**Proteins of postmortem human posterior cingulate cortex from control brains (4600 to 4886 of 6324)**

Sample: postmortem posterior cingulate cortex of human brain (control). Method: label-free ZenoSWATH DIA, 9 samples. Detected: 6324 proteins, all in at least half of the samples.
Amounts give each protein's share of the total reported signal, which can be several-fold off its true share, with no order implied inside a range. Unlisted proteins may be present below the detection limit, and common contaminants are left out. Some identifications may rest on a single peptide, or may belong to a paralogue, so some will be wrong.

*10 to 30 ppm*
gene	name
AAMP	Angio-associated migratory cell protein
ABCB10	ATP-binding cassette sub-family B member 10, mitochondrial
ABTB3	Ankyrin repeat- and BTB/POZ domain-containing protein 3
ADCY8	Adenylate cyclase type 8
ADGRA1	Adhesion G protein-coupled receptor A1
ADGRL2	Adhesion G protein-coupled receptor L2
ADHFE1	Hydroxyacid-oxoacid transhydrogenase, mitochondrial
ALG5	Dolichyl-phosphate beta-glucosyltransferase
ANKIB1	Ankyrin repeat and IBR domain-containing protein 1
ANKRD13A	Ankyrin repeat domain-containing protein 13A
APOH	Beta-2-glycoprotein 1
ARL5A	ADP-ribosylation factor-like protein 5A
ARMC6	Armadillo repeat-containing protein 6
ARMCX2	Armadillo repeat-containing X-linked protein 2
ATG13	Autophagy-related protein 13
ATXN2	Ataxin-2
B3GAT3	Galactosylgalactosylxylosylprotein 3-beta-glucuronosyltransferase 3
BAG2	BAG family molecular chaperone regulator 2
BIRC2	Baculoviral IAP repeat-containing protein 2
BRINP2	BMP/retinoic acid-inducible neural-specific protein 2
C1orf50	Uncharacterized protein C1orf50
C1QTNF4	Complement C1q tumor necrosis factor-related protein 4
C1QTNF5	Complement C1q tumor necrosis factor-related protein 5
C2orf69	Mitochondrial protein C2orf69
C3orf33	Protein C3orf33
C7	Complement component C7
CABLES1	CDK5 and ABL1 enzyme substrate 1
CACNA1C	Voltage-dependent L-type calcium channel subunit alpha-1C
CAMK1G	Calcium/calmodulin-dependent protein kinase type 1G
CASP3	Caspase-3
CDC23	Cell division cycle protein 23 homolog
CDH6	Cadherin-6
CDIPT	CDP-diacylglycerol--inositol 3-phosphatidyltransferase
CELSR2	Cadherin EGF LAG seven-pass G-type receptor 2
CNIH2	Protein cornichon homolog 2
CNOT2	CCR4-NOT transcription complex subunit 2
COA1	Cytochrome c oxidase assembly factor 1 homolog
COBL	Protein cordon-bleu
COMMD1	COMM domain-containing protein 1
CPEB4	Cytoplasmic polyadenylation element-binding protein 4
CTSG	Cathepsin G
CYBB	NADPH oxidase 2
DAPK1	Death-associated protein kinase 1
DCAF8	DDB1- and CUL4-associated factor 8
DENND11	DENN domain-containing protein 11
DERA	Deoxyribose-phosphate aldolase
DHRS7B	Dehydrogenase/reductase SDR family member 7B
DHTKD1	2-oxoadipate dehydrogenase complex component E1
DHX36	ATP-dependent DNA/RNA helicase DHX36
DOCK7	Dedicator of cytokinesis protein 7
DPCD	Protein DPCD
DPM3	Dolichol-phosphate mannosyltransferase subunit 3
DRC12	Dynein regulatory complex protein 12
DYNLT1	Dynein light chain Tctex-type 1
EIF4E2	Eukaryotic translation initiation factor 4E type 2
ELOVL4	Very long chain fatty acid elongase 4
EML3	Echinoderm microtubule-associated protein-like 3
ENDOG	Endonuclease G, mitochondrial
ENPP5	Ectonucleotide pyrophosphatase/phosphodiesterase family member 5
ERG28	Ergosterol biosynthetic protein 28 homolog
F2	Prothrombin
FAM91A1	Protein FAM91A1
FCGR1A	High affinity immunoglobulin gamma Fc receptor I
FGFR1OP2	FGFR1 oncogene partner 2
FKBP15	FK506-binding protein 15
FLCN	Folliculin
FOCAD	Focadhesin
FOXK1	Forkhead box protein K1
FOXRED1	FAD-dependent oxidoreductase domain-containing protein 1
FRMPD4	FERM and PDZ domain-containing protein 4
FUT8	Alpha-(1,6)-fucosyltransferase
G3BP1	Ras GTPase-activating protein-binding protein 1
GAS2L1	GAS2-like protein 1
GCAT	2-amino-3-ketobutyrate coenzyme A ligase, mitochondrial
GLMN	Glomulin
GMPR	GMP reductase 1
GNPAT	Dihydroxyacetone phosphate acyltransferase
GOLGB1	Golgin subfamily B member 1
GOLPH3	Golgi phosphoprotein 3
GRAMD1B	Protein Aster-B
GRAMD4	GRAM domain-containing protein 4
GSDMD	Gasdermin-D
HAGHL	Hydroxyacylglutathione hydrolase-like protein
HCCS	Holocytochrome c-type synthase
HLCS	Biotin--protein ligase
HNRNPAB	Heterogeneous nuclear ribonucleoprotein A/B
HSCB	Iron-sulfur cluster co-chaperone protein HscB
HSD11B1	11-beta-hydroxysteroid dehydrogenase 1
HSPA14	Heat shock 70 kDa protein 14
HSPB6	Heat shock protein beta-6
IDS	Iduronate 2-sulfatase
IFI16	Gamma-interferon-inducible protein 16
IGF2R	Cation-independent mannose-6-phosphate receptor
IGFBP7	Insulin-like growth factor-binding protein 7
IGHV3-30/IGHV3-30-5	Immunoglobulin heavy variable 3-30
INSR	Insulin receptor
ITGA2	Integrin alpha-2
ITIH2	Inter-alpha-trypsin inhibitor heavy chain H2
JMJD7	Bifunctional peptidase and (3S)-lysyl hydroxylase JMJD7
JUP	Junction plakoglobin
KCNH1	Voltage-gated delayed rectifier potassium channel KCNH1
KCNJ11	ATP-sensitive inward rectifier potassium channel 11
KCNT1	Potassium channel subfamily T member 1
KLHL26	Kelch-like protein 26
LAIR1	Leukocyte-associated immunoglobulin-like receptor 1
LARP6	La-related protein 6
LMBRD1	Lysosomal cobalamin transport escort protein LMBD1
LPAR1	Lysophosphatidic acid receptor 1
LRBA	Lipopolysaccharide-responsive and beige-like anchor protein
LRFN3	Leucine-rich repeat and fibronectin type-III domain-containing protein 3
LRRTM3	Leucine-rich repeat transmembrane neuronal protein 3
LSG1	Large subunit GTPase 1 homolog
LYSMD2	LysM and putative peptidoglycan-binding domain-containing protein 2
MAN2A2	Alpha-mannosidase 2x
MAP4K2	Mitogen-activated protein kinase kinase kinase kinase 2
MAPK11	Mitogen-activated protein kinase 11
MCF2L	Guanine nucleotide exchange factor DBS
MDGA2	MAM domain-containing glycosylphosphatidylinositol anchor protein 2
MEGF8	Multiple epidermal growth factor-like domains protein 8
MFN1	Mitofusin-1
MICAL1	[F-actin]-monooxygenase MICAL1
MICU1	Calcium uptake protein 1, mitochondrial
MNDA	Myeloid cell nuclear differentiation antigen
MPP7	MAGUK p55 subfamily member 7
MRPL2	Large ribosomal subunit protein uL2m
MRS2	Magnesium transporter MRS2 homolog, mitochondrial
MTHFD2L	Bifunctional methylenetetrahydrofolate dehydrogenase/cyclohydrolase 2, mitochondrial
MTPN	Myotrophin
MTR	Methionine synthase
MYORG	Myogenesis-regulating glycosidase
N4BP1	NEDD4-binding protein 1
NAA30	N-alpha-acetyltransferase 30
NAT14	Probable N-acetyltransferase 14
NEK6	Serine/threonine-protein kinase Nek6
NF2	Merlin
NGB	Neuroglobin
NLGN1	Neuroligin-1
NPM2	Nucleoplasmin-2
NRGN	Neurogranin
NT5C3A	Cytosolic 5'-nucleotidase 3A
NUP133	Nuclear pore complex protein Nup133
NUP85	Nuclear pore complex protein Nup85
NWD2	NACHT and WD repeat domain-containing protein 2
OAS3	2'-5'-oligoadenylate synthase 3
ODR4	Protein odr-4 homolog
ORMDL2/ORMDL3/ORMDL1	ORM1-like protein 2
PAAF1	Proteasomal ATPase-associated factor 1
PAPSS1	Bifunctional 3'-phosphoadenosine 5'-phosphosulfate synthase 1
PARL	Presenilin-associated rhomboid-like protein, mitochondrial
PCDH17	Protocadherin-17
PCDHGC5	Protocadherin gamma-C5
PCM1	Pericentriolar material 1 protein
PFDN1	Prefoldin subunit 1
PGS1	CDP-diacylglycerol--glycerol-3-phosphate 3-phosphatidyltransferase, mitochondrial
PHKA2	Phosphorylase b kinase regulatory subunit alpha, liver isoform
PHLDB1	Pleckstrin homology-like domain family B member 1
PIPOX	Peroxisomal sarcosine oxidase
PJA2	E3 ubiquitin-protein ligase Praja-2
PNMA8B	Paraneoplastic antigen-like protein 8B
POGLUT1	Protein O-glucosyltransferase 1
PPP1R12C	Protein phosphatase 1 regulatory subunit 12C
PPP2R2B	Serine/threonine-protein phosphatase 2A 55 kDa regulatory subunit B beta isoform
PSMG1	Proteasome assembly chaperone 1
PTP4A2	Protein tyrosine phosphatase type IVA 2
PTPMT1	Phosphatidylglycerophosphatase and protein-tyrosine phosphatase 1
PTPRR	Receptor-type tyrosine-protein phosphatase R
RAB40C	Ras-related protein Rab-40C
RABEPK	Rab9 effector protein with kelch motifs
RABGAP1L	Rab GTPase-activating protein 1-like
RAPGEF1	Rap guanine nucleotide exchange factor 1
RBM12B	RNA-binding protein 12B
RNF20	E3 ubiquitin-protein ligase BRE1A
ROBO1	Roundabout homolog 1
ROMO1	Reactive oxygen species modulator 1
RPL36AL	Ribosomal protein eL42-like
RPS27L	Ribosomal protein eS27-like
RSL1D1	Ribosomal L1 domain-containing protein 1
RUNDC3B	RUN domain-containing protein 3B
RYR3	Ryanodine receptor 3
SAFB2	Scaffold attachment factor B2
SART1	U4/U6.U5 tri-snRNP-associated protein 1
SCIN	Scinderin
SDF2	Stromal cell-derived factor 2
SEMA4B	Semaphorin-4B
SEPHS1	Selenide, water dikinase 1
SERINC5	Serine incorporator 5
SERPINF2	Alpha-2-antiplasmin
SESN1	Sestrin-1
SF1	Splicing factor 1
SGPP1	Sphingosine-1-phosphate phosphatase 1
SH2D3C	SH2 domain-containing protein 3C
SH3PXD2B	SH3 and PX domain-containing protein 2B
SLC23A2	Solute carrier family 23 member 2
SLC25A51	Mitochondrial nicotinamide adenine dinucleotide transporter SLC25A51
SLC5A6	Sodium-dependent multivitamin transporter
SMAD4	Mothers against decapentaplegic homolog 4
SON	Protein SON
SPATS2L	SPATS2-like protein
SPRYD3	SPRY domain-containing protein 3
STX18	Syntaxin-18
SUN1	SUN domain-containing protein 1
SUSD2	Sushi domain-containing protein 2
TAX1BP3	Tax1-binding protein 3
TBL2	Transducin beta-like protein 2
THSD7A	Thrombospondin type-1 domain-containing protein 7A
TMCC1	Transmembrane and coiled-coil domains protein 1
TMED5	Transmembrane emp24 domain-containing protein 5
TMEM123	Porimin
TMEM275	Transmembrane protein 275
TMEM41A	Transmembrane protein 41A
TMEM50B	Transmembrane protein 50B
TMEM63C	Osmosensitive cation channel TMEM63C
TMOD3	Tropomodulin-3
TMUB1	Transmembrane and ubiquitin-like domain-containing protein 1
TRIM47	E3 ubiquitin-protein ligase TRIM47
TRIP12	E3 ubiquitin-protein ligase TRIP12
TRMT11	tRNA (guanine(10)-N(2))-methyltransferase TRMT11
TRUB1	Pseudouridylate synthase TRUB1
TSPAN5	Tetraspanin-5
TTBK1	Tau-tubulin kinase 1
TTC38	Tetratricopeptide repeat protein 38
TUB	Tubby protein homolog
U2SURP	U2 snRNP-associated SURP motif-containing protein
UBE2G2	Ubiquitin-conjugating enzyme E2 G2
UBE4B	Ubiquitin conjugation factor E4 B
UBTF	Nucleolar transcription factor 1
UFSP2	Ufm1-specific protease 2
UNC5A	Netrin receptor UNC5A
URM1	Ubiquitin-related modifier 1
UVRAG	UV radiation resistance-associated gene protein
VWA1	von Willebrand factor A domain-containing protein 1
WDR5	WD repeat-containing protein 5
WDR81	WD repeat-containing protein 81
XAB2	Pre-mRNA-splicing factor SYF1
XIAP	E3 ubiquitin-protein ligase XIAP
XPO4	Exportin-4

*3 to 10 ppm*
gene	protein name
AMT	Aminomethyltransferase, mitochondrial
ARAP2	Arf-GAP with Rho-GAP domain, ANK repeat and PH domain-containing protein 2
ASPHD1	Aspartate beta-hydroxylase domain-containing protein 1
CLPX	ATP-dependent clpX-like chaperone, mitochondrial
CRTC1	CREB-regulated transcription coactivator 1
DHRS13	Dehydrogenase/reductase SDR family member 13
F11R	Junctional adhesion molecule A
FASTKD5	FAST kinase domain-containing protein 5, mitochondrial
FERRY3	Ferry endosomal RAB5 effector complex subunit 3
FHIP1B	FHF complex subunit HOOK-interacting protein 1B
FIG4	Polyphosphoinositide phosphatase
GABRD	Gamma-aminobutyric acid receptor subunit delta
GALNS	N-acetylgalactosamine-6-sulfatase
GDAP2	Ganglioside-induced differentiation-associated protein 2
GFM2	Ribosome-releasing factor 2, mitochondrial
GID8	Glucose-induced degradation protein 8 homolog
HDHD5	Haloacid dehalogenase-like hydrolase domain-containing 5
HECW1	E3 ubiquitin-protein ligase HECW1
KIDINS220	Kinase D-interacting substrate of 220 kDa
LMCD1	LIM and cysteine-rich domains protein 1
LMTK2	Serine/threonine-protein kinase LMTK2
LPCAT3	Lysophospholipid acyltransferase 5
LRFN2	Leucine-rich repeat and fibronectin type-III domain-containing protein 2
LRTM2	Leucine-rich repeat and transmembrane domain-containing protein 2
MAP6D1	MAP6 domain-containing protein 1
MCF2	Proto-oncogene DBL
MOAP1	Modulator of apoptosis 1
MVK	Mevalonate kinase
NIPA1	Magnesium transporter NIPA1
OAS2	2'-5'-oligoadenylate synthase 2
OVCA2	Esterase OVCA2
PGM5	Phosphoglucomutase-like protein 5
PLEKHB2	Pleckstrin homology domain-containing family B member 2
PRPF38A	Pre-mRNA-splicing factor 38A
QRSL1	Glutamyl-tRNA(Gln) amidotransferase subunit A, mitochondrial
RPL21	Large ribosomal subunit protein eL21
SBF2	Myotubularin-related protein 13
SDHD	Succinate dehydrogenase [ubiquinone] cytochrome b small subunit, mitochondrial
SELENOF	Selenoprotein F
SHISA9	Protein shisa-9
STAG2	Cohesin subunit SA-2
SUPT5H	Transcription elongation factor SPT5
SYTL2	Synaptotagmin-like protein 2
TENM2	Teneurin-2
THG1L	Probable tRNA(His) guanylyltransferase
TMBIM1	Protein lifeguard 3
TPK1	Thiamine pyrophosphokinase 1
UBFD1	Ubiquitin domain-containing protein UBFD1
UNC45A	Protein unc-45 homolog A
USP25	Ubiquitin carboxyl-terminal hydrolase 25
ZPR1	Zinc finger protein ZPR1